Title: Glutamate--glyoxylate aminotransferase 1 (GGAT1), Arabidopsis thaliana

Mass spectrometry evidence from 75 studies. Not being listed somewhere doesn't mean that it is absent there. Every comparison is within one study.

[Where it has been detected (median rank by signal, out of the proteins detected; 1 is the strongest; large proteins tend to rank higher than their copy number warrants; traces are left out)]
• leaf epidermis — no. 29 of 3700 (1 study)
• leaf epidermis (Arabidopsis thaliana with Fusarium graminearum) — no. 31 of 3600 (1 study)
• seedling (Arabidopsis thaliana with Actinacidiphila cocklensis) — no. 39 of 2400 (1 study)
• seedling (Arabidopsis thaliana with Actinacidiphila bryophytorum) — no. 39 of 2400 (1 study)
• rosette — no. 42 of 2500 (5 studies, 38 to 160)
• seedling — no. 74 of 3800 (18 studies, middle half 52 to 140)
• whole plant — no. 96 of 4600 (5 studies, 37 to 450)
• shoot — no. 110 of 4100 (6 studies, 15 to 900)
• leaf — no. 84 of 2100 (17 studies, middle half 46 to 110)
• embryo — no. 420 of 1900 (1 study)
• cell suspension culture — no. 710 of 4800 (1 study)
• root — no. 1100 of 4800 (7 studies, 420 to 3100)
• cultured cells — no. 1100 of 2800 (1 study)
• phyllosphere (Methylobacterium extorquens with Arabidopsis thaliana) — no. 960 of 2200 (1 study)
• seed — no. 2000 of 7800 (1 study)
• dry seed — no. 1300 of 2800 (1 study)

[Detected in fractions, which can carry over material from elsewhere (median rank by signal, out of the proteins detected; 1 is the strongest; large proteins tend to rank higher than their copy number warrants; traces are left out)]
• cotyledon, soluble fraction — no. 30 of 1800 (1 study)
• leaf, soluble fraction — no. 32 of 2000 (2 studies, 13 to 51)
• leaf, ammonium sulfate fraction — no. 30 of 1300 (1 study)
• leaf apoplast, apoplastic fluid (Arabidopsis thaliana with Albugo laibachii) — no. 38 of 2000 (1 study)
• leaf, apoplastic fluid — no. 34 of 1300 (1 study)
• leaf apoplast, apoplastic fluid (Arabidopsis thaliana with Albugo candida) — no. 64 of 2000 (1 study)
• leaf, cell wall — no. 80 of 2300 (1 study)
• leaf, membranes — no. 100 of 2600 (1 study)
• leaf apoplast, apoplastic fluid — no. 120 of 1400 (2 studies, 21 to 220)
• leaf, thylakoid membranes — no. 120 of 1100 (2 studies, 93 to 160)
• cell suspension culture, soluble fraction — no. 350 of 6000 (1 study)
• shoot, thylakoids — no. 370 of 2600 (1 study)
• chloroplasts — no. 560 of 3700 (1 study)
• hypocotyl, cytosol — no. 510 of 2900 (1 study)
• leaf, chloroplasts — no. 390 of 1400 (1 study)

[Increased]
• 24 h white light vs 0 h (etiolated) [whole seedlings of Arabidopsis thaliana Col-0 grown 3 days in the dark]: 4.1× (n=3)
• 48 h white light vs 0 h (etiolated) [whole seedlings of Arabidopsis thaliana Col-0 grown 3 days in the dark]: 7.7× (n=3)
• 72 h white light vs 0 h (etiolated) [whole seedlings of Arabidopsis thaliana Col-0 grown 3 days in the dark]: 9.5× (n=3)
• 96 h white light vs 0 h (etiolated) [whole seedlings of Arabidopsis thaliana Col-0 grown 3 days in the dark]: 11× (n=3)
• light-grown vs dark-grown [Arabidopsis thaliana cell suspension cultures]: 3× (n=4)

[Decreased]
• bpg2 mutant with heterozygous uS10c deletion vs wild type [3-day-old Arabidopsis thaliana seedlings]: 2.1× (n=3)
• 150 mM NaCl for 2 days vs untreated, in Col-0 [seedlings of Arabidopsis thaliana Col-0]: 2.3× (n=3)
• lincomycin vs untreated, in Col-0 [6-day-old Arabidopsis thaliana Col-0 seedlings]: 7.2× (n=3)
• lincomycin vs untreated, in gun1-102 mutant [6-day-old Arabidopsis thaliana gun1-102 mutant seedlings]: 4.6× (n=3)
• var1-1 mutant vs wild type, under cold stress at 12 °C [whole Arabidopsis thaliana plants]: 1.5× (n=3)
• nitrogen starvation vs control with nitrogen [Arabidopsis thaliana Col-0 plants]: 3× (n=4)

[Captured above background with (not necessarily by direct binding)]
• K48-linked tetraubiquitin pull-down vs monoubiquitin [pull-downs from leaves of four-week-old Arabidopsis thaliana plants 24 h after spraying with 0.5 mM salicylic acid]: 2× (n=3)
• MTF BirA mitochondrial pull-down vs wild-type control pull-down [streptavidin pull-downs of mitochondria from Arabidopsis thaliana root cell cultures]: 5.5× (n=3)
• mRACE pull-down of MTF-labelled mitochondria vs wild-type negative control, root cultures [mRACE affinity purifications from Arabidopsis thaliana root cultures]: 6.6× (n=3)
• BIN2-YFP-TurboID vs YFP-YFP-TurboID proximity labeling [transgenic Arabidopsis thaliana seedlings expressing TurboID fusions, grown 16 days on 14N or 15N medium]: 4.1× (n=2)
• 3HA-FBW2 pull-down vs Col-0 control [anti-HA immunoprecipitates from Arabidopsis thaliana seedlings]: 2.3× (n=4)
• 3HA-FBW2 pull-down in ago1-27 mutant vs Col-0 control [anti-HA immunoprecipitates from Arabidopsis thaliana seedlings]: 2.5× (n=4)